== Glycine max LOC100778658 (Acetyl-CoA carboxylase) ==

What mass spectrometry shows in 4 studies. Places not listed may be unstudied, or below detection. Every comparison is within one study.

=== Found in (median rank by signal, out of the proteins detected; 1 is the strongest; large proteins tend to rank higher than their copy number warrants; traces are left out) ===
  root | no. 170 of 5500 (1 study)
  radicle | no. 560 of 3100 (1 study)
  leaf | no. 2500 of 7200 (1 study)
  alternative protein food | no. 2000 of 4300 (1 study)